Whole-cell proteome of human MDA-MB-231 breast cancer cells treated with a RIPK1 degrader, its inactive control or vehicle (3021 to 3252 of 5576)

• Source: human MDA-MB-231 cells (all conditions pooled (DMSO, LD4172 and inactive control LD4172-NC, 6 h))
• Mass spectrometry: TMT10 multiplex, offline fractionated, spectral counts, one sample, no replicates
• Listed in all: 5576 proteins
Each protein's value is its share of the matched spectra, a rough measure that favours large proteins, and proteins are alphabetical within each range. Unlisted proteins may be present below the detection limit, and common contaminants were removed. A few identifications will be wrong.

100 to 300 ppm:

| Symbol | Name |
| --- | --- |
| ABT1 | Activator of basal transcription 1 |
| ACOT9 | Acyl-coenzyme A thioesterase 9, mitochondrial |
| ACP1 | Low molecular weight phosphotyrosine protein phosphatase |
| AFF4 | AF4/FMR2 family member 4 |
| ANP32A | Acidic leucine-rich nuclear phosphoprotein 32 family member A |
| AP3M1 | AP-3 complex subunit mu-1 |
| APBB2 | Amyloid beta precursor protein binding family B member 2 |
| ARHGAP23 | Rho GTPase-activating protein 23 |
| ATAD5 | ATPase family AAA domain-containing protein 5 |
| ATP6V0A2 | V-type proton ATPase 116 kDa subunit a 2 |
| BECN1 | Beclin-1 |
| BIRC2 | Baculoviral IAP repeat-containing protein 2 |
| BLOC1S3 | Biogenesis of lysosome-related organelles complex 1 subunit 3 |
| BLVRA | Biliverdin reductase A |
| BRAP | BRCA1-associated protein |
| C9orf78 | Splicing factor C9orf78 |
| CBX3 | Chromobox protein homolog 3 |
| CCDC51 | Mitochondrial potassium channel |
| CCDC88C | Protein Daple |
| CHTOP | Chromatin target of PRMT1 protein |
| CIAPIN1 | Anamorsin |
| COASY | Bifunctional coenzyme A synthase |
| COPZ1 | Coatomer subunit zeta-1 |
| CTNNAL1 | Alpha-catulin |
| CZIB | CXXC motif containing zinc binding protein |
| DAAM1 | Disheveled-associated activator of morphogenesis 1 |
| DDX20 | Probable ATP-dependent RNA helicase DDX20 |
| DLC1 | Rho GTPase-activating protein 7 |
| DNAAF10 | Dynein axonemal assembly factor 10 |
| DRG2 | Developmentally-regulated GTP-binding protein 2 |
| EMSY | BRCA2-interacting transcriptional repressor EMSY |
| EOGT | EGF domain-specific O-linked N-acetylglucosamine transferase |
| ESRP2 | Epithelial splicing regulatory protein 2 |
| FASTKD5 | FAST kinase domain-containing protein 5, mitochondrial |
| FIG4 | Polyphosphoinositide phosphatase |
| FNDC3A | Fibronectin type-III domain-containing protein 3A |
| FRMD8 | FERM domain-containing protein 8 |
| GFUS | GDP-L-fucose synthase |
| HELZ | Probable helicase with zinc finger domain |
| HMGCS1 | Hydroxymethylglutaryl-CoA synthase, cytoplasmic |
| HPS5 | BLOC-2 complex member HPS5 |
| JAG1 | Protein jagged-1 |
| KNOP1 | Lysine-rich nucleolar protein 1 |
| LMAN2 | Vesicular integral-membrane protein VIP36 |
| MED23 | Mediator of RNA polymerase II transcription subunit 23 |
| MRPL17 | Large ribosomal subunit protein bL17m |
| NAGK | N-acetyl-D-glucosamine kinase |
| NCSTN | Nicastrin |
| NISCH | Nischarin |
| NOSIP | Nitric oxide synthase-interacting protein |
| NT5DC3 | 5'-nucleotidase domain-containing protein 3 |
| PDCL | Phosducin-like protein |
| PEX6 | Peroxisomal ATPase PEX6 |
| PIEZO1 | Piezo-type mechanosensitive ion channel component 1 |
| PIK3R4 | Phosphoinositide 3-kinase regulatory subunit 4 |
| PIP5K1A | Phosphatidylinositol 4-phosphate 5-kinase type-1 alpha |
| PPM1F | Protein phosphatase 1F |
| PSEN1 | Presenilin-1 |
| PSMG1 | Proteasome assembly chaperone 1 |
| QSER1 | Glutamine and serine-rich protein 1 |
| RABGEF1 | Rab5 GDP/GTP exchange factor |
| RAE1 | mRNA export factor RAE1 |
| RBSN | Rabenosyn-5 |
| RLIM | E3 ubiquitin-protein ligase RLIM |
| RSRC2 | Arginine/serine-rich coiled-coil protein 2 |
| RTRAF | RNA transcription, translation and transport factor protein |
| SCARB2 | Lysosome membrane protein 2 |
| SGO2 | Shugoshin 2 |
| SH3BP5L | SH3 domain-binding protein 5-like |
| SHROOM1 | Protein Shroom1 |
| SLC4A7 | Sodium bicarbonate cotransporter 3 |
| SRPRB | Signal recognition particle receptor subunit beta |
| STAT2 | Signal transducer and activator of transcription 2 |
| STK3 | Serine/threonine-protein kinase 3 |
| STX4 | Syntaxin-4 |
| TAF2 | Transcription initiation factor TFIID subunit 2 |
| TAGLN | Transgelin |
| TBC1D15 | TBC1 domain family member 15 |
| TEX10 | Testis-expressed protein 10 |
| THOC7 | THO complex subunit 7 |
| TRAPPC9 | Trafficking protein particle complex subunit 9 |
| TRMT1L | tRNA (guanine(27)-N(2))-dimethyltransferase |
| TTC17 | Tetratricopeptide repeat protein 17 |
| TTF2 | Transcription termination factor 2 |
| USP32 | Ubiquitin carboxyl-terminal hydrolase 32 |
| USP36 | Ubiquitin carboxyl-terminal hydrolase 36 |
| UTP25 | U3 small nucleolar RNA-associated protein 25 homolog |
| VIRMA | Protein virilizer homolog |
| WDR33 | pre-mRNA 3' end processing protein WDR33 |
| WDR43 | WD repeat-containing protein 43 |
| XRCC4 | DNA repair protein XRCC4 |
| ZMYND11 | Zinc finger MYND domain-containing protein 11 |

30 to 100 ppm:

| Gene name | Name |
| --- | --- |
| AATF | Protein AATF |
| ABHD11 | sn-1-specific diacylglycerol lipase ABHD11 |
| ACOX3 | Peroxisomal acyl-coenzyme A oxidase 3 |
| ALG9 | Alpha-1,2-mannosyltransferase ALG9 |
| ANKRD27 | Ankyrin repeat domain-containing protein 27 |
| ANP32E | Acidic leucine-rich nuclear phosphoprotein 32 family member E |
| APOE | Apolipoprotein E |
| ARFGAP1 | ADP-ribosylation factor GTPase-activating protein 1 |
| ARFIP2 | Arfaptin-2 |
| ARPC5L | Actin-related protein 2/3 complex subunit 5-like protein |
| ATG13 | Autophagy-related protein 13 |
| ATOX1 | Copper transport protein ATOX1 |
| BABAM2 | BRISC and BRCA1-A complex member 2 |
| BANF1 | Barrier-to-autointegration factor |
| BAX | Apoptosis regulator BAX |
| C1GALT1 | Glycoprotein-N-acetylgalactosamine 3-beta-galactosyltransferase 1 |
| C8orf82 | UPF0598 protein C8orf82 |
| CBX8 | Chromobox protein homolog 8 |
| CCDC12 | Coiled-coil domain-containing protein 12 |
| CELF1 | CUGBP Elav-like family member 1 |
| CEP41 | Centrosomal protein of 41 kDa |
| CFAP20 | Cilia- and flagella-associated protein 20 |
| CFL2 | Cofilin-2 |
| CHAF1B | Chromatin assembly factor 1 subunit B |
| CIRBP | Cold-inducible RNA-binding protein |
| CNOT9 | CCR4-NOT transcription complex subunit 9 |
| CST3 | Cystatin-C |
| CWC27 | Spliceosome-associated protein CWC27 homolog |
| DAXX | Death domain-associated protein 6 |
| DENR | Density-regulated protein |
| DERL1 | Derlin-1 |
| DLG3 | Disks large homolog 3 |
| DPF2 | Zinc finger protein ubi-d4 |
| DPM1 | Dolichol-phosphate mannosyltransferase subunit 1 |
| DTX3L | E3 ubiquitin-protein ligase DTX3L |
| DUSP3 | Dual specificity protein phosphatase 3 |
| EIF3K | Eukaryotic translation initiation factor 3 subunit K |
| ELOC | Elongin-C |
| ERI1 | 3'-5' exoribonuclease 1 |
| EVI2B | Protein EVI2B |
| EWSR1 | RNA-binding protein EWS |
| EXT2 | Exostosin-2 |
| FAM111A | Serine protease FAM111A |
| FARS2 | Phenylalanine--tRNA ligase, mitochondrial |
| FBLN1 | Fibulin-1 |
| GCLM | Glutamate--cysteine ligase regulatory subunit |
| GID8 | Glucose-induced degradation protein 8 homolog |
| GINS1 | DNA replication complex GINS protein PSF1 |
| GNAI1 | Guanine nucleotide-binding protein G(i) subunit alpha-1 |
| GPC6 | Glypican-6 |
| GSTK1 | Glutathione S-transferase kappa 1 |
| GTF2H2/GTF2H2C | General transcription factor IIH subunit 2 |
| GULP1 | PTB domain-containing engulfment adapter protein 1 |
| HEBP1 | Heme-binding protein 1 |
| HEBP2 | Heme-binding protein 2 |
| HMGB1 | High mobility group protein B1 |
| HMGB3 | High mobility group protein B3 |
| IRF3 | Interferon regulatory factor 3 |
| ISOC1 | Isochorismatase domain-containing protein 1 |
| ITM2C | Integral membrane protein 2C |
| KPNA4 | Importin subunit alpha-3 |
| LPCAT1 | Lysophosphatidylcholine acyltransferase 1 |
| METTL2B | tRNA N(3)-cytidine methyltransferase METTL2B |
| MGAT2 | Alpha-1,6-mannosyl-glycoprotein 2-beta-N-acetylglucosaminyltransferase |
| MLKL | Mixed lineage kinase domain-like protein |
| MRPL38 | Large ribosomal subunit protein mL38 |
| MRPL44 | Large ribosomal subunit protein mL44 |
| MRPS15 | Small ribosomal subunit protein uS15m |
| MRPS31 | Small ribosomal subunit protein mS31 |
| MTA1 | Metastasis-associated protein MTA1 |
| NAA20 | N-alpha-acetyltransferase 20 |
| NAGLU | Alpha-N-acetylglucosaminidase |
| NDUFB4 | NADH dehydrogenase [ubiquinone] 1 beta subcomplex subunit 4 |
| NDUFV2 | NADH dehydrogenase [ubiquinone] flavoprotein 2, mitochondrial |
| NHSL3 | NHS-like protein 3 |
| NIPSNAP1 | Protein NipSnap homolog 1 |
| NOC4L | Nucleolar complex protein 4 homolog |
| NOP16 | Nucleolar protein 16 |
| NUP37 | Nucleoporin Nup37 |
| OCIAD1 | OCIA domain-containing protein 1 |
| OSGEP | tRNA N6-adenosine threonylcarbamoyltransferase |
| PHYHD1 | Phytanoyl-CoA dioxygenase domain-containing protein 1 |
| PLAAT3 | Phospholipase A and acyltransferase 3 |
| POFUT1 | GDP-fucose protein O-fucosyltransferase 1 |
| POLR1F | DNA-directed RNA polymerase I subunit RPA43 |
| PRKACA | cAMP-dependent protein kinase catalytic subunit alpha |
| PRXL2A | Peroxiredoxin-like 2A |
| PSMB7 | Proteasome subunit beta type-7 |
| Q9Y2S0 | DNA-directed RNA polymerases I and III subunit RPAC2 |
| RAB21 | Ras-related protein Rab-21 |
| RAB23 | Ras-related protein Rab-23 |
| RAB33B | Ras-related protein Rab-33B |
| REEP3 | Receptor expression-enhancing protein 3 |
| REEP5 | Receptor expression-enhancing protein 5 |
| RING1 | E3 ubiquitin-protein ligase RING1 |
| RPA2 | Replication protein A 32 kDa subunit |
| RPL22 | Large ribosomal subunit protein eL22 |
| RPL23A | Large ribosomal subunit protein uL23 |
| RPL38 | Large ribosomal subunit protein eL38 |
| RPL9 | Large ribosomal subunit protein uL6 |
| RRM2B | Ribonucleoside-diphosphate reductase subunit M2 B |
| RRP36 | Ribosomal RNA processing protein 36 homolog |
| SAMD4B | Protein Smaug homolog 2 |
| SAR1B | Small COPII coat GTPase SAR1B |
| SCAMP1 | Secretory carrier-associated membrane protein 1 |
| SCO1 | Protein SCO1 homolog, mitochondrial |
| SF3A2 | Splicing factor 3A subunit 2 |
| SLC25A6 | ADP/ATP translocase 3 |
| SLC27A1 | Long-chain fatty acid transport protein 1 |
| SLC9A7 | Sodium/hydrogen exchanger 7 |
| SNAPC1 | snRNA-activating protein complex subunit 1 |
| SNRNP40 | U5 small nuclear ribonucleoprotein 40 kDa protein |
| SNU13 | NHP2-like protein 1 |
| SORBS3 | Vinexin |
| SPCS2 | Signal peptidase complex subunit 2 |
| SREK1 | Splicing regulatory glutamine/lysine-rich protein 1 |
| SSBP1 | Single-stranded DNA-binding protein, mitochondrial |
| SSR4 | Translocon-associated protein subunit delta |
| STEEP1 | STING ER exit protein |
| STK24 | Serine/threonine-protein kinase 24 |
| SYNJ2BP | Synaptojanin-2-binding protein |
| TCEA2 | Transcription elongation factor A protein 2 |
| TFB2M | Dimethyladenosine transferase 2, mitochondrial |
| TICAM2/TMED7 | TIR domain-containing adapter molecule 2 |
| TIMMDC1 | Complex I assembly factor TIMMDC1, mitochondrial |
| TMEM109 | Voltage-gated monoatomic cation channel TMEM109 |
| TMEM33 | Transmembrane protein 33 |
| TOLLIP | Toll-interacting protein |
| TOM1 | Target of Myb1 membrane trafficking protein |
| TP53RK | EKC/KEOPS complex subunit TP53RK |
| TRIM3 | Tripartite motif-containing protein 3 |
| TSR3 | 18S rRNA aminocarboxypropyltransferase |
| TXNDC9 | Thioredoxin domain-containing protein 9 |
| TXNIP | Thioredoxin-interacting protein |
| UBE2E2 | Ubiquitin-conjugating enzyme E2 E2 |
| UBL5 | Ubiquitin-like protein 5 |
| UBXN1 | UBX domain-containing protein 1 |
| WDR75 | WD repeat-containing protein 75 |
| XPO6 | Exportin-6 |
| ZNF512 | Zinc finger protein 512 |